BP1852 (Glutamine-binding periplasmic protein) in Bordetella pertussis [Q7VXC7]

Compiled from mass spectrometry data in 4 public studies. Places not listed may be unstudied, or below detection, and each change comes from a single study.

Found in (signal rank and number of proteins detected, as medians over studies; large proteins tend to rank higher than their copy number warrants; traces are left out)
* cultured cells  no. 400 of 1500 (4 studies, 300 to 570)

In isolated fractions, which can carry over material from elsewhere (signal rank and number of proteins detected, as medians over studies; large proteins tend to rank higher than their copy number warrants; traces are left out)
* cultured cells, culture medium  no. 73 of 710 (1 study)

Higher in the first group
* iron-depleted vs iron-replete medium, hfq mutant [Bordetella pertussis Tohama I cultured in Steiner-Scholte medium]: 1.8× (n=4)
* JN1 rplN 5'-UTR mutant vs wild type [Bordetella pertussis Tohama I bacterial cells grown in Stainer-Scholte medium]: 2× (n=3)
* JN1 rplN 5'-UTR mutant vs wild type [TCA-precipitated culture supernatant of Bordetella pertussis Tohama I grown in Stainer-Scholte medium]: 1.7× (n=3)

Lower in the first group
* hfq deletion vs wild type, both in iron-replete medium [Bordetella pertussis Tohama I cultured in Steiner-Scholte medium]: 1.8× (n=4)